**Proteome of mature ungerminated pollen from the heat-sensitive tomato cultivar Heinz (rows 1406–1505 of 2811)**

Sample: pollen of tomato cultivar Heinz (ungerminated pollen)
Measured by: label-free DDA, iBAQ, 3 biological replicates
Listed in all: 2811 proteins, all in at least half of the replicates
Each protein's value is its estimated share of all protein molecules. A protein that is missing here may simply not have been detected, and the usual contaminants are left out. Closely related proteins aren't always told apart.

| id | protein name | matched species | amount (ppm) | detected in |
| --- | --- | --- | --- | --- |
| T459_03073 | Solyc07g047720.3.1 Membrin (AHRD V3.3 *** A0A2G3ALS8_CAPAN) | Capsicum annuum | 34 | 3/3 |
| MXK3.20 | Solyc05g051560.5.1 Mitochondrial substrate carrier family protein (AHRD V3.11 *** tr | Arabidopsis thaliana | 34 | 2/3 |
| T459_09672 | Solyc03g082600.4.1 Cytochrome b5 (AHRD V3.3 *** A0A2G3A011_CAPAN) | Capsicum annuum | 33 | 2/3 |
| A0A200QPY2 | Solyc04g005150.5.1 Uridine kinase (AHRD V3.11 *** tr | Macleaya cordata | 33 | 3/3 |
| BVC80_9035g55 | Solyc09g065520.5.1 Homocysteine S-methyltransferase (AHRD V3.11 *** tr | Macleaya cordata | 33 | 3/3 |
| CQW23_18728 | Solyc01g093970.4.1 Hexosyltransferase (AHRD V3.3 *** A0A2G2W3R9_CAPBA) | Capsicum baccatum | 33 | 2/3 |
| Solyc05g051850.3.1putativemyo-inositol-1 | Solyc05g051850.3.1 putative myo-inositol-1-phosphatase |  | 33 | 2/3 |
| LOC101245066 | Solyc06g053400.3.1 Isopropylmalate synthase (AHRD V3.3 *** K4C627_SOLLC) | Solanum lycopersicum | 33 | 3/3 |
| CTI12_AA593370 | Solyc01g108530.3.1 Alpha/beta-Hydrolases superfamily protein (AHRD V3.3 *** A0A2U1KK17_ARTAN) | Artemisia annua | 33 | 2/3 |
| CTI12_AA537940 | Solyc06g060370.3.1 EamA-like transporter family protein (AHRD V3.3 *** A0A2U1L2E6_ARTAN) | Artemisia annua | 33 | 2/3 |
| T459_32124 | Solyc01g111360.3.1 Peptidyl-prolyl cis-trans isomerase (AHRD V3.3 *** A0A1U8DY34_CAPAN) | Capsicum annuum | 33 | 3/3 |
| Solyc12g089150.2.1Syntaxin-.1 | Solyc12g089150.2.1 Syntaxin-.1 |  | 33 | 3/3 |
| LOC108982753 | Solyc08g016670.3.1 calcyclin-binding protein-like (AHRD V3.3 *** A0A2I4DRI6_9ROSI) | Juglans regia | 33 | 3/3 |
| CQW23_26430 | Solyc05g024340.1.1 Exocyst subunit Exo70 family protein (AHRD V3.3 *** A0A2G2VNR9_CAPBA) | Capsicum baccatum | 32 | 2/3 |
| Solyc06g084260.3.1Fatty-acid-bindingprot | Solyc06g084260.3.1 Fatty-acid-binding protein.1 |  | 32 | 2/3 |
| BVC80_9033g39 | Solyc03g079930.3.1 Mitochondrial glycoprotein (AHRD V3.3 *** A0A200QYU1_9MAGN) | Macleaya cordata | 32 | 2/3 |
| At4g23500 | Solyc03g007950.3.1 Pectin lyase-like superfamily protein (AHRD V3.3 *** O81746_ARATH) | Arabidopsis thaliana | 32 | 2/3 |
| CQW23_02614 | Solyc01g068640.3.1 AarF domain-containing protein kinase 4 (AHRD V3.3 *** A0A2G2XSA9_CAPBA) | Capsicum baccatum | 32 | 3/3 |
| T459_33681 | Solyc01g100120.4.1 Kinesin-like protein (AHRD V3.3 *** A0A2G2XY75_CAPAN) | Capsicum annuum | 32 | 3/3 |
| BVC80_8419g9 | Solyc06g066120.3.1 Endoglucanase (AHRD V3.3 *** A0A200QIT4_9MAGN) | Macleaya cordata | 32 | 3/3 |
| Solyc12g044600.3.1NADP-malicenzyme | Solyc12g044600.3.1 NADP-malic enzyme |  | 32 | 2/3 |
| T459_00803 | Solyc08g077270.4.1 Phosphoacetylglucosamine mutase (AHRD V3.3 *** A0A1U8GJ76_CAPAN) | Capsicum annuum | 32 | 3/3 |
| Solyc03g045090.3.1dihydroflavonol4-reduc | Solyc03g045090.3.1 dihydroflavonol 4-reductase/flavanone protein (AHRD V3.3 *** AT3G02420.1) |  | 32 | 3/3 |
| Solyc06g075280.3.1vicilin-likeseedstorag | Solyc06g075280.3.1 vicilin-like seed storage protein isoform .1 |  | 32 | 2/3 |
| T459_33424 | Solyc07g005960.3.1 Carboxypeptidase (AHRD V3.3 *** A0A1U8F7V7_CAPAN) | Capsicum annuum | 32 | 2/3 |
| CTI12_AA111230 | Solyc04g079310.4.1 RNA-binding protein 47C (AHRD V3.3 *** A0A2U1PUZ3_ARTAN) | Artemisia annua | 32 | 2/3 |
| Q4A1N1 | Solyc10g075107.1.1 Non-specific lipid-transfer protein (AHRD V3.3 *** Q4A1N1_SOLLC) | Solanum lycopersicum | 32 | 2/3 |
| Solyc01g097120.3.1ProteinWVD2-like.1 | Solyc01g097120.3.1 Protein WVD2-like.1 |  | 31 | 3/3 |
| CTI12_AA102740 | Solyc01g112160.4.1 Phosphoglycerate mutase family protein (AHRD V3.3 *** A0A2U1PWX4_ARTAN) | Artemisia annua | 31 | 2/3 |
| L195_g013712 | Solyc10g008860.1.1 Glycosyltransferase (AHRD V3.3 *** A0A2K3PNX3_TRIPR) | Trifolium pratense | 31 | 2/3 |
| T459_00060 | Solyc08g082850.3.1 ABC transporter F family member 3 (AHRD V3.3 *** A0A1U8G267_CAPAN) | Capsicum annuum | 31 | 2/3 |
| Solyc04g011360.3.1GTP-bindingprotein | Solyc04g011360.3.1 GTP-binding protein |  | 31 | 2/3 |
| CQW23_23408 | Solyc10g008550.3.1 Secretory carrier-associated membrane protein (AHRD V3.3 *** A0A2G2VRW6_CAPBA) | Capsicum baccatum | 31 | 2/3 |
| CTI12_AA039880 | Solyc04g056560.4.1 Protein phosphatase 2C family protein (AHRD V3.3 *-* A0A2U1QE45_ARTAN) | Artemisia annua | 31 | 2/3 |
| CPK13 | Solyc12g099790.3.1 Calcium-dependent protein kinase (AHRD V3.3 *** B2KTB3_WHEAT) | Triticum aestivum | 31 | 2/3 |
| T459_07136 | Solyc02g093920.3.1 COP9 signalosome complex subunit 3 (AHRD V3.11 *** tr | Capsicum annuum | 31 | 2/3 |
| LOC109014341 | Solyc06g053430.5.1 15 kDa selenoprotein-like (AHRD V3.11 *** tr | Juglans regia | 31 | 2/3 |
| CTI12_AA361520 | Solyc11g005360.2.1 BolA protein (AHRD V3.3 *** A0A2U1MMC0_ARTAN) | Artemisia annua | 31 | 2/3 |
| MADA3 | Solyc10g074800.3.1 Tropomyosin (AHRD V3.3 *** Q9C8R6_ARATH) | Arabidopsis thaliana | 31 | 2/3 |
| Solyc05g009190.4.1chlorophylla/b-binding | Solyc05g009190.4.1 chlorophyll a/b-binding protein |  | 31 | 3/3 |
| Solyc02g093440.4.1Glucuronokinase.1 | Solyc02g093440.4.1 Glucuronokinase.1 |  | 31 | 3/3 |
| MP_TR19423_c0_g1_i1_g.55507 | Solyc01g067930.5.1 Xyloglucan 6-xylosyltransferase 1 (AHRD V3.11 *** tr | Noccaea caerulescens | 31 | 3/3 |
| CQW23_03912 | Solyc02g068150.4.1 Nuclear transport factor 2 (AHRD V3.3 *** A0A2G2XD55_CAPBA) | Capsicum baccatum | 31 | 2/3 |
| A0A2I4FME0 | Solyc07g052430.3.1 transmembrane protein 97-like (AHRD V3.3 *** A0A2I4FME0_9ROSI),Pfam:PF10914 | Juglans regia | 31 | 2/3 |
| Tie-dyed2 | Solyc11g005980.3.1 Callose synthase (AHRD V3.3 *** K7PRK8_MAIZE) | Zea mays | 31 | 3/3 |
| atps6 | Solyc03g005260.3.1 ATP sulfurylase (AHRD V3.3 *** Q9ZNZ8_BRAJU) | Brassica juncea | 31 | 2/3 |
| CQW23_20033 | Solyc01g098550.3.1 Tryptophan synthase alpha chain (AHRD V3.3 *** A0A2G2W7K5_CAPBA) | Capsicum baccatum | 31 | 2/3 |
| A0A2G3CX14 | Solyc03g082910.4.1 Acyl-CoA-binding domain-containing protein 2 (AHRD V3.3 *** A0A2G3CX14_CAPCH) |  | 31 | 3/3 |
| L195_g000082 | Solyc04g050510.3.1 Translational activator GCN1-like protein (AHRD V3.3 *** A0A2K3NKW4_TRIPR) | Trifolium pratense | 30 | 3/3 |
| CQW23_24178 | Solyc04g082790.5.1 DEAD-box ATP-dependent RNA helicase 38 (AHRD V3.11 *** tr | Capsicum baccatum | 30 | 3/3 |
| Solyc02g094120.3.1sulfiteoxidase | Solyc02g094120.3.1 sulfite oxidase |  | 30 | 2/3 |
| LOC105059367 | Solyc01g110410.3.1 Ubiquitin fusion degradation protein (AHRD V3.3 *** B3TLZ5_ELAGV) | Elaeis guineensis | 30 | 3/3 |
| T459_18945 | Solyc07g007030.1.1 Transmembrane 9 superfamily member (AHRD V3.3 *** A0A1U8H8P1_CAPAN) | Capsicum annuum | 30 | 2/3 |
| BVC80_8693g9 | Solyc11g012730.3.1 Thioredoxin domain (AHRD V3.3 *** A0A200PS21_9MAGN) | Macleaya cordata | 30 | 3/3 |
| LOC109705638 | Solyc06g007250.4.1 Plant intracellular Ras-group-related LRR protein 8 (AHRD V3.3 *** A0A199VAW6_ANACO) | Ananas comosus | 30 | 3/3 |
| BVC80_399g22 | Solyc06g005490.3.1 Triosephosphate isomerase (AHRD V3.3 *** A0A200R1E9_9MAGN) | Macleaya cordata | 30 | 2/3 |
| T459_31946 | Solyc01g106050.4.1 Dynamin-related protein 3B (AHRD V3.3 *** A0A2G2Y3C9_CAPAN) | Capsicum annuum | 30 | 2/3 |
| BVC80_9077g103 | Solyc06g050990.3.1 Histidine phosphatase superfamily (AHRD V3.3 *** A0A200PLT5_9MAGN) | Macleaya cordata | 30 | 3/3 |
| Solyc04g063280.3.1ENTH/VHS | Solyc04g063280.3.1 ENTH/VHS, Target of Myb protein.1 |  | 30 | 3/3 |
| A0A2G3AXE7 | Solyc12g049420.2.1 25.3 kDa vesicle transport protein (AHRD V3.3 *** A0A2G3AXE7_CAPCH) |  | 30 | 2/3 |
| CTI11_02545 | Solyc03g112900.3.1 Iron-sulfur cluster assembly scaffold protein IscU (AHRD V3.3 *** A0A2G7TDU8_9FLAO) | Chryseobacterium sp. B5 | 30 | 3/3 |
| Solyc06g076220.3.1expansin18 | Solyc06g076220.3.1 expansin18 |  | 30 | 2/3 |
| Solyc03g117790.2.1Serine/threonine-prote | Solyc03g117790.2.1 Serine/threonine-protein kinase OS.1 |  | 30 | 3/3 |
| CTI12_AA031290 | Solyc02g083860.3.1 2-oxoglutarate (2OG) and Fe(II)-dependent oxygenase superfamily protein (AHRD V3.3 *** A0A2U1QGX7_ARTAN) | Artemisia annua | 30 | 2/3 |
| Solyc09g015420.3.1hypotheticalprotein(Pr | Solyc09g015420.3.1 hypothetical protein (Protein of unknown function%2C DUF538) (AHRD V3.3 *** AT3G08890.2) |  | 30 | 2/3 |
| Solyc05g053740.3.1Alkalineceramidase(AHR | Solyc05g053740.3.1 Alkaline ceramidase (AHRD V3.3 *** ACER_ARATH) |  | 30 | 2/3 |
| T459_12792 | Solyc04g076230.3.1 AP-4 complex subunit mu (AHRD V3.3 *** A0A1U8GCJ3_CAPAN) | Capsicum annuum | 30 | 2/3 |
| T459_21341 | Solyc08g061000.4.1 DEAD-box ATP-dependent RNA helicase 15 (AHRD V3.3 *** A0A2G2YWF8_CAPAN) | Capsicum annuum | 29 | 2/3 |
| CTI12_AA529540 | Solyc09g009690.3.1 Inosine/uridine-preferring nucleoside hydrolase domain-containing protein (AHRD V3.3 *** A0A2U1L4C1_ARTAN) | Artemisia annua | 29 | 3/3 |
| A0A2G3DIQ3 | Solyc01g010740.5.1 Pectate lyase (AHRD V3.11 *** tr |  | 29 | 3/3 |
| L195_g012453 | Solyc06g060910.2.1 Glycerol-3-phosphate transporter 4-like protein (AHRD V3.3 *** A0A2K3PKE8_TRIPR) | Trifolium pratense | 29 | 3/3 |
| T459_29798 | Solyc10g150146.1.1 40S ribosomal protein S17 (AHRD V3.3 *** Q6RJY3_CAPAN) | Capsicum annuum | 29 | 2/3 |
| LOC109010612 | Solyc11g005750.2.1 Pectinesterase (AHRD V3.3 *** A0A2I4GT13_9ROSI) | Juglans regia | 29 | 3/3 |
| T459_06063 | Solyc02g081380.3.1 Ras-related protein Rab-5C (AHRD V3.3 *** A0A2G3A9R5_CAPAN) | Capsicum annuum | 29 | 2/3 |
| At1g72100 | Solyc11g022530.3.1 Late embryogenesis abundant domain-containing protein / LEA domain-containing protein (AHRD V3.3 *-* Q9C7H3_ARATH) | Arabidopsis thaliana | 29 | 3/3 |
| Solyc07g045150.3.1periodcircadianprotein | Solyc07g045150.3.1 period circadian protein (AHRD V3.3 *** AT3G07640.1) |  | 29 | 2/3 |
| A0A2G3C7Q3 | Solyc06g062360.3.1 Syntaxin (AHRD V3.3 *** A0A2G3C7Q3_CAPCH) |  | 29 | 3/3 |
| A0A2I4GME8 | Solyc03g120350.3.1 N-alpha-acetyltransferase 15, NatA auxiliary subunit-like (AHRD V3.3 *** A0A2I4GME8_9ROSI) | Juglans regia | 29 | 2/3 |
| Solyc05g018150.3.1proteinphosphatase.1 | Solyc05g018150.3.1 protein phosphatase.1 |  | 29 | 3/3 |
| CTI12_AA619510 | Solyc11g039960.2.1 Peptidoglycan-binding LysM domain-containing protein (AHRD V3.3 *** A0A2U1KBL2_ARTAN) | Artemisia annua | 29 | 2/3 |
| L195_g028808 | Solyc02g021560.4.1 RNA-binding (RRM/RBD/RNP motif) family protein (AHRD V3.3 *** A0A2K3L2Z0_TRIPR) | Trifolium pratense | 29 | 3/3 |
| Solyc06g076890.1.1Pleckstrinhomologydoma | Solyc06g076890.1.1 Pleckstrin homology domain-containing protein.1 |  | 29 | 3/3 |
| A0A2G2VDD1 | Solyc11g012140.2.1 Isoleucine--tRNA ligase, cytoplasmic (AHRD V3.3 *** A0A2G2VDD1_CAPBA) | Capsicum baccatum | 29 | 2/3 |
| Solyc03g123800.3.1MAPkinasekinase2 | Solyc03g123800.3.1 MAP kinase kinase 2 |  | 29 | 3/3 |
| Solyc03g098280.4.1Argonaute1b | Solyc03g098280.4.1 Argonaute 1b |  | 29 | 3/3 |
| T459_17884 | Solyc06g072320.4.1 Long chain base biosynthesis protein 2a (AHRD V3.3 *** A0A2G2ZCW1_CAPAN) | Capsicum annuum | 28 | 2/3 |
| B6SXV4 | Solyc07g019670.4.1 Peroxisomal fatty acid beta-oxidation multifunctional protein (AHRD V3.3 *** B6SXV4_MAIZE) | Zea mays | 28 | 3/3 |
| A0A1U8FNT4 | Solyc02g091880.4.1 Cytochrome c oxidase subunit 6a, mitochondrial (AHRD V3.3 *** A0A1U8FNT4_CAPAN) | Capsicum annuum | 28 | 2/3 |
| BVC80_1835g788 | Solyc05g054490.3.1 3-oxo-5-alpha-steroid 4-dehydrogenase (AHRD V3.3 *** A0A200R6L0_9MAGN) | Macleaya cordata | 28 | 2/3 |
| dnaJ | Solyc05g055160.3.1 DnaJ protein (AHRD V3.3 *** Q43177_SOLTU) | Solanum lycopersicum | 28 | 2/3 |
| T459_30371 | Solyc04g050240.3.1 Vacuolar protein sorting-associated protein 26B (AHRD V3.3 *** A0A2G2Y850_CAPAN) | Capsicum annuum | 28 | 2/3 |
| AGD3_0 | Solyc03g118260.3.1 Adp-ribosylation factor gtpase-activating protein agd3 (AHRD V3.3 *** A0A1J6J465_NICAT) | Nicotiana attenuata | 28 | 3/3 |
| CFOL_v3_14877 | Solyc06g075560.2.1 DUF604 domain-containing protein (AHRD V3.3 *** A0A1Q3BUE7_CEPFO) | Cephalotus follicularis | 28 | 2/3 |
| T459_34034 | Solyc02g090860.3.1 Phenylalanine--tRNA ligase alpha subunit (AHRD V3.3 *** A0A2G2XXC1_CAPAN) | Capsicum annuum | 28 | 3/3 |
| PHOS32 | Solyc10g006760.3.1 Adenine nucleotide alpha hydrolases-like superfamily protein (AHRD V3.3 *** A0A1P8BH78_ARATH) | Arabidopsis thaliana | 28 | 2/3 |
| CTI12_AA187390 | Solyc01g010370.3.1 S-adenosyl-L-methionine-dependent methyltransferases superfamily protein (AHRD V3.3 *** A0A2U1P6Q5_ARTAN) | Artemisia annua | 28 | 3/3 |
| CTI12_AA573760 | Solyc06g006100.3.1 Anthranilate synthase (AHRD V3.3 *** A0A2U1KR52_ARTAN) | Artemisia annua | 28 | 2/3 |
| A0A2U1NH94 | Solyc05g013580.4.1 Beta-1,4-N-acetylglucosaminyltransferase family protein (AHRD V3.3 *** A0A2U1NH94_ARTAN) | Artemisia annua | 28 | 2/3 |
| L195_g001059 | Solyc05g005520.1.1 Protein phosphatase inhibitor 2-like (AHRD V3.3 *** A0A2K3NNM1_TRIPR) | Trifolium pratense | 28 | 2/3 |
| T459_18122 | Solyc06g074980.3.1 Cell division cycle protein 48-like protein (AHRD V3.3 *** A0A1U8H311_CAPAN) | Capsicum annuum | 28 | 3/3 |